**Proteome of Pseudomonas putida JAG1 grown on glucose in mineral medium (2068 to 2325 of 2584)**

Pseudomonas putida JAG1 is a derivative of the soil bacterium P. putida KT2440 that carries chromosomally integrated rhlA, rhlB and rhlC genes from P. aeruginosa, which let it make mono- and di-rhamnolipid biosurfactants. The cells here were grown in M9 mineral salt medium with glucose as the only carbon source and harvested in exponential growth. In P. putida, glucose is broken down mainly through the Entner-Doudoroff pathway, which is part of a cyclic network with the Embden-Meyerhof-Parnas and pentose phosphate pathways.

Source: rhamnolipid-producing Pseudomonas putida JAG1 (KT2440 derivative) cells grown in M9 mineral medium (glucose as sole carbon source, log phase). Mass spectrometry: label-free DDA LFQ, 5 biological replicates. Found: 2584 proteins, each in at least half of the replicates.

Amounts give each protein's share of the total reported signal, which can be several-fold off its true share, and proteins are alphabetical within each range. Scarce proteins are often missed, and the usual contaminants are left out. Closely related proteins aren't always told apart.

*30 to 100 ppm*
Gene	Accession	Name
acoC	Q88QE1	Dihydrolipoyllysine-residue acetyltransferase component of acetoin cleaving system
asnB	Q88M25	asparagine synthase (glutamine-hydrolyzing)
bfr-I	Q88QK8	Bacterioferritin
bkdR	Q88EQ3	Bkd operon transcriptional regulator
braF	Q88DG1	High-affinity branched-chain amino acid transport ATP-binding protein BraF
ccmH	A0A140FWM4	Cytochrome c-type biogenesis protein
cmoA	Q88MX7	Carboxy-S-adenosyl-L-methionine synthase
colS	Q88PE8	histidine kinase
dnaG	P0A118	DNA primase
exaE	Q88JH7	Transcriptional activator protein ExaE
fadH	Q88LC7	2,4-dienoyl-CoA reductase
fdhE	Q88QJ9	Protein FdhE homolog
flgH	Q88ER9	Flagellar L-ring protein
flgI	Q88ES0	Flagellar P-ring protein
fliF	Q88ET4	Flagellar M-ring protein
fruA	Q88PQ3	protein-N(pi)-phosphohistidine--D-fructose phosphotransferase
holA	Q88DM9	DNA polymerase III subunit delta
iorA-II	Q88GU6	Isoquinoline 1-oxidoreductase subunit alpha
ispE	Q88PX5	4-diphosphocytidyl-2-C-methyl-D-erythritol kinase
kinB	Q88RJ7	histidine kinase
lgt	Q88CN8	Phosphatidylglycerol--prolipoprotein diacylglyceryl transferase
mltD	Q88FF2	Membrane-bound lytic murein transglycosylase D
mraZ	Q88N85	Transcriptional regulator MraZ
mscMB	Q88ED2	Mechanosensitive channel of miniconductance
murI	Q88PW2	Glutamate racemase
mutM	Q88CQ5	Formamidopyrimidine-DNA glycosylase
nicR	Q88FY0	HTH-type transcriptional repressor NicR
nth	Q88NW2	Endonuclease III
osmC	Q88RP0	Stress-induced peroxiredoxin, lipoyl-dependent peroxidase
pabB	Q88KG1	aminodeoxychorismate synthase
pabC	Q88LL3	aminodeoxychorismate lyase
phaB	Q88D24	Poly(3-hydroxyalkanoate) depolymerase
phaG	O85207	(R)-3-hydroxydecanoyl-ACP:CoA transacylase
plsX	Q88LL8	Phosphate acyltransferase
potA	Q88QS7	Spermidine/putrescine import ATP-binding protein PotA
PP_0122	Q88RK7	DUF2782 domain-containing protein
PP_0129	Q88RK0	diguanylate cyclase
PP_0141	Q88RI8	ABC transporter, ATP-binding protein
PP_0163	Q88RG7	Transcriptional regulator
PP_0251	Q88R82	Phosphatidic acid phosphatase type 2/haloperoxidase domain-containing protein
PP_0279	Q88R55	Methyltransferase domain-containing protein
PP_0345	Q88QY9	Heptose kinase WapP
PP_0488	Q88QK2	NADP-dependent dehydrogenase HI_1430
PP_0672	Q88Q26	Sensory box protein
PP_0696	Q88Q02	Energy transducer TonB
PP_0740	Q88PV8	Transcriptional regulator, MerR family
PP_0802	Q88PP6	Chemotaxis protein
PP_0830	Q88PM0	Acetyltransferase, GNAT family
PP_0908	Q88PE2	DUF1513 domain-containing protein
PP_0997	Q88P56	HTH-type transcriptional regulatory protein TyrR
PP_1126	Q88NS8	Hydrolase
PP_1154	Q88NQ1	Sensory box protein
PP_1270	Q88NE2	Transcriptional regulator, LysR family
PP_1313	Q88N99	Transcriptional regulator, AraC family
PP_1422	Q88MZ6	HDOD domain-containing protein
PP_1526	Q88MP4	Beta-(1-3)-glucosyl transferase
PP_1631	Q88ME2	AMP nucleosidase
PP_1843	Q88LT4	Mg2+/Co2+ transporter
PP_1927	Q88LK4	Arsenical resistance protein ArsH
PP_1928	Q88LK3	Arsenate reductase
PP_1959	Q88LH3	Uncharacterized protein
PP_2018	Q88LB7	BNR domain protein
PP_2041	Q88L94	Transcriptional regulator, LysR family
PP_2049	Q88L86	Alcohol dehydrogenase, iron-containing
PP_2146	Q88KZ3	Helicase SNF2/RAD54 family
PP_2191	Q88KU8	Lipoprotein
PP_2244	Q88KP6	Probable membrane transporter protein
PP_2326	Q88KG4	Universal stress protein
PP_2340	Q88KF0	Fe-S protein
PP_2343	Q88KE7	Zeta toxin domain-containing protein
PP_2386	Q88KA4	Sel1 repeat family protein
PP_2421	Q88K70	Acetyltransferase, GNAT family
PP_2437	Q88K54	Acyl-CoA dehydrogenase
PP_2475	Q88K18	Transcriptional regulator, TetR family
PP_2491	Q88K02	D-lactate dehydratase
PP_2507	Q88JY6	Oxidoreductase, short-chain dehydrogenase/reductase family
PP_2524	Q88JX3	HD domain protein
PP_2533	Q88JW4	D-isomer specific 2-hydroxyacid dehydrogenase family protein
PP_2574	Q88JS4	Transcriptional regulator, LysR family
PP_2653	Q88JJ6	Transcriptional regulator, Cro/CI family
PP_2667	Q88JI2	Transport permease protein
PP_2713	Q88JD6	DNA-binding response regulator
PP_2882	Q88IW7	2-hydroxychromene-2-carboxylate isomerase
PP_2889	Q88IW0	Transmembrane regulator PrtR
PP_2891	Q88IV8	Acetyltransferase, GNAT family
PP_3090	Q88IA9	OmpA domain protein
PP_3125	Q88I76	Transcriptional regulator (Cro/CI family)
PP_3136	Q88I65	Serine acetyltransferase
PP_3139	Q88I62	Glycosyl transferase, group 1 family protein
PP_3148	Q88I53	Glutamine synthetase
PP_3150	Q88I51	Helicase
PP_3156	Q88I45	Universal stress protein family
PP_3242	Q88HW1	diguanylate cyclase
PP_3394	Q88HG4	3-hydroxy-3-methylglutaryl-CoA lyase
PP_3414	Q88HE6	Methyl-accepting chemotaxis transducer/sensory box protein
PP_3435	Q88HC5	cyclic-guanylate-specific phosphodiesterase
PP_3445	Q88HB5	DUF1173 domain-containing protein
PP_3484	Q88H77	Response regulator receiver protein
PP_3535	Q88H30	Glutathione hydrolase proenzyme
PP_3639	Q88GS9	Alkylhydroperoxidase AhpD domain protein
PP_3681	Q88GN9	DNA 3-5 helicase
PP_3694	Q88GM7	Restriction endonuclease type IV Mrr domain-containing protein
PP_3738	Q88GI4	Transcriptional regulator VanR
PP_3814	Q88GB0	Polyamine ABC transporter, periplasmic polyamine-binding protein
PP_3897	Q88G29	HIRAN domain-containing protein
PP_4068	Q88FM1	Transcriptional regulator, Cro/CI family
PP_4108	Q88FI7	2-aminoadipate transaminase
PP_4148	Q88FE9	Inner membrane ABC transporter permease protein
PP_4218	Q88F80	Lipase/esterase family protein
PP_4231	Q88F67	Xanthine dehydrogenase accessory factor
PP_4306	Q88EZ4	S-adenosylmethionine-dependent methyltransferase domain-containing protein
PP_4311	Q88EY9	D-amino acid dehydrogenase 2 small subunit
PP_4316	Q88EY4	D-isomer specific 2-hydroxyacid dehydrogenase family protein
PP_4335	Q88EW7	Flagellar motor protein
PP_4336	Q88EW6	Flagellar motor rotation protein
PP_4399	Q88EQ4	Glutamine synthetase
PP_4482	Q88EI1	Transcriptional regulator, AraC family
PP_4540	Q88EC6	Hydrolase, alpha/beta fold family
PP_4543	Q88EC3	N-acetyltransferase
PP_4560	Q88EA6	Ribonuclease BN
PP_4586	Q88E80	M61 glycyl aminopeptidase
PP_4642	Q88E26	Cyclic diguanosine monophosphate-binding protein
PP_4754	Q88DR9	Transcriptional regulator, TetR family
PP_4775	Q88DP8	Glycine zipper family protein
PP_4849	Q88DH6	DnaK protein
PP_4938	Q88D89	Glycosyl transferase
PP_4941	Q88D86	N-acetylglucosaminylphosphatidylinositol deacetylase
PP_4942	Q88D85	GNAT family N-acetyltransferase
PP_5019	Q88D10	Ribosomal RNA small subunit methyltransferase E
PP_5134	Q88CP6	G domain-containing protein
PP_5174	Q88CK6	Efflux membrane fusion protein, RND family
PP_5202	Q88CH9	Cell division protein ZapA
PP_5209	Q88CH2	Flagellar protein FliL
PP_5259	Q88CC2	Transcriptional regulator, LysR family
PP_5400	Q88BY7	IrrE N-terminal-like domain-containing protein
PP_5661	A0A140FWL3	Lipoprotein
purU-I	Q88R07	Formyltetrahydrofolate deformylase
pvdP	Q88F86	Pyoverdine biosynthesis related protein
rbsR	Q88K35	DNA-binding transcriptional repressor
recB	Q88DZ5	RecBCD enzyme subunit RecB
recF	Q88RW7	DNA replication and repair protein RecF
rlmD	Q88MB9	23S rRNA (uracil(1939)-C(5))-methyltransferase RlmD
rlmM	Q88L23	Ribosomal RNA large subunit methyltransferase M
rnhB	Q88MG6	Ribonuclease HII
sctS	Q88RA7	Sulfur compound ABC transporter-permease subunit
srkA	Q88QX5	Stress response kinase A
tatB	Q88D12	Sec-independent protein translocase protein TatB
tctD	Q88MZ8	Transcriptional regulatory protein tctD
thiL	Q88QH4	Thiamine-monophosphate kinase
treSB	Q88FN0	Maltokinase
uppP	Q88IY7	Undecaprenyl-diphosphatase
wbpM	Q88LX2	Polysaccharide biosynthesis protein
wspC	Q88MS8	Probable biofilm formation methyltransferase WspC
xenA	Q88NF7	XenA
xseA	Q88P26	Exodeoxyribonuclease 7 large subunit
yadH	Q88LN3	Transport permease protein
yciH	Q88QC8	Translation-related factor
yegE	Q88M14	Diguanylate cyclase with phosphodiesterase domain
yiaY	Q88JG7	Fe-containing alcohol dehydrogenase
yrfG	Q88R75	Purine nucleotidase

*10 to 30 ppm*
Gene	Protein id	Name
acoA	Q88QD9	Acetoin:2,6-dichlorophenolindophenol oxidoreductase subunit alpha
acoB	Q88QE0	Acetoin:2,6-dichlorophenolindophenol oxidoreductase subunit beta
ahpF	P0A155	Alkyl hydroperoxide reductase subunit F
betA-I	Q88RS3	Choline dehydrogenase
braE	Q88DG0	High-affinity branched-chain amino acid transport system permease protein BraE
cheB3	Q88MS5	Protein-glutamate methylesterase/protein-glutamine glutaminase of group 3 operon
cheR3	Q88GG4	Putative methyltransferase Cher3
copR-I	Q88KY1	Transcriptional activator protein
dadA2	Q88CB1	D-amino acid dehydrogenase 2
dinG	Q88NS9	ATP-dependent DNA helicase DinG
dkgB	Q88KC2	2,5-diketo-D-gluconate reductase
fliH	Q88ET6	Flagellar assembly protein FliH
folK	Q88DX0	2-amino-4-hydroxy-6-hydroxymethyldihydropteridine pyrophosphokinase
hemD	Q88RE4	Uroporphyrinogen-III synthase
hemN	Q88F35	Coproporphyrinogen-III oxidase
hutF	Q88CZ3	Probable formiminoglutamate deiminase
kdpD	Q88FD9	histidine kinase
kdpE	Q88FE0	Two-component system DNA-binding response activator KdpE
lpxH	Q88IU7	UDP-2,3-diacylglucosamine hydrolase
mdh	Q88Q44	Probable malate dehydrogenase
msrP	Q88DZ2	Protein-methionine-sulfoxide reductase catalytic subunit MsrP
nhaP2	Q88CW4	K(+)/H(+) antiporter NhaP2
opdC	Q88PP9	Histidine-specific outer membrane porin D
pduO	Q88N66	Corrinoid adenosyltransferase
pepP	Q88CI1	Proline aminopeptidase P II
PP_0053	Q88RS6	Sulfide:quinone oxidoreductase
PP_0175	Q88RF5	Transcriptional regulator
PP_0386	Q88QU8	Sensory box protein
PP_0416	Q88QS2	Phosphoglycolate phosphatase
PP_0565	Q88QC9	Enzyme
PP_0628	Q88Q68	DUF1780 domain-containing protein
PP_0639	Q88Q59	DUF4276 family protein
PP_0682	Q88Q16	UPF0114 protein PP_0682
PP_0887	Q88PG3	histidine kinase
PP_0918	Q88PD2	3-beta hydroxysteroid dehydrogenase/isomerase family protein
PP_1062	Q88NZ1	MutT/nudix family protein
PP_1395	Q88N21	Transcriptional regulator, AraC family
PP_1442	Q88MX6	Proteinase inhibitor I42 chagasin domain-containing protein
PP_1489	Q88MS9	CheW domain protein
PP_1497	Q88MS2	Transcriptional regulator, TetR family
PP_1500	Q88MR9	Lipoprotein
PP_1515	Q88MQ5	Transcriptional regulator, tetR family
PP_1642	Q88MD1	DNA-3-methyladenine glycosylase I
PP_1717	Q88M57	Uncharacterized protein
PP_1722	Q88M52	ABC transporter, ATP-binding protein
PP_1728	Q88M46	Mechanosensitive ion channel protein
PP_1736	Q88M39	PNPLA domain-containing protein
PP_1738	Q88M37	Serine/threonine protein kinase
PP_1942	Q88LJ0	Transcriptional regulator, LysR family
PP_2013	Q88LC2	Calcineurin-like phosphoesterase domain-containing protein
PP_2074	Q88L61	Transcriptional regulator, LysR family
PP_2201	Q88KT8	Hydrolase, alpha/beta fold family
PP_2254	Q88KN6	Transcriptional regulator, GntR family
PP_2418	Q88K73	Cobalamin ABC transporter, periplasmic
PP_2572	Q88JS6	Uncharacterized protein
PP_2601	Q88JP8	Transcriptional regulator, IclR family
PP_2664	Q88JI5	histidine kinase
PP_2737	Q88JB2	Oxidoreductase, short-chain dehydrogenase/reductase family
PP_2742	Q88JA7	(S)-ureidoglycine aminohydrolase cupin domain-containing protein
PP_2865	Q88IY4	Transcriptional regulator, LysR family
PP_2892	Q88IV7	Translocation and assembly module subunit TamA
PP_2959	Q88IP0	Alkylhydroperoxidase AhpD domain protein
PP_3081	Q88IB8	YbhB/YbcL family Raf kinase inhibitor-like protein
PP_3087	Q88IB2	UvrABC system protein A
PP_3133	Q88I68	Oxidoreductase
PP_3227	Q88HX6	Transcriptional regulator, LysR family
PP_3504	Q88H61	DUF1652 domain-containing protein
PP_3646	Q88GS2	Aldehyde dehydrogenase family protein
PP_3669	Q88GP9	Transcriptional regulator, LysR family
PP_3708	Q88GL3	Uncharacterized protein
PP_4041	Q88FP8	Glycoside hydrolase
PP_4162	Q88FD6	AI-2E family transporter
PP_4308	Q88EZ2	Transcriptional regulator, AsnC family
PP_4363	Q88EU0	Sensor histidine kinase/response regulator
PP_4497	Q88EG7	Segregation and condensation protein B
PP_4513	Q88EF2	Selenoprotein
PP_4633	Q88E35	SMc04008-like domain-containing protein
PP_4888	Q88DD9	Methyl-accepting chemotaxis transducer
PP_4954	Q88D73	Uncharacterized protein
PP_5138	Q88CP2	Transcriptional regulator LysR family
PP_5157	Q88CM3	Solute-binding protein family 3/N-terminal domain-containing protein
PP_5221	Q88CG0	UPF0178 protein PP_5221
PP_5322	Q88C61	Metal ion transporter
PP_5391	Q88BZ2	Uncharacterized protein
PP_5521	A0A140FW75	Uncharacterized protein
PP_5562	A0A140FWB5	Uncharacterized protein
pstA	Q88JJ1	Phosphate transport system permease protein PstA
pvdI	Q88F77	Non-ribosomal peptide synthetase (Subunit of ferribactin synthase)
quiC1	Q88JU3	3-dehydroshikimate dehydratase
recD	Q88DZ6	RecBCD enzyme subunit RecD
recN	Q88DU0	DNA repair protein RecN
rlmF	Q88P77	Ribosomal RNA large subunit methyltransferase F
rpmC	Q88QM7	Large ribosomal subunit protein uL29
selB	Q88QJ7	Selenocysteyl-tRNA-specific translation elongation factor
ureG	Q88J00	Urease accessory protein UreG
ybbA	Q88KH3	ABC transporter-ATP binding subunit
yqhD	Q88K01	Alcohol dehydrogenase, NAD(P)-dependent
yrdA	Q88RN4	Gamma carbonic anhydrase family protein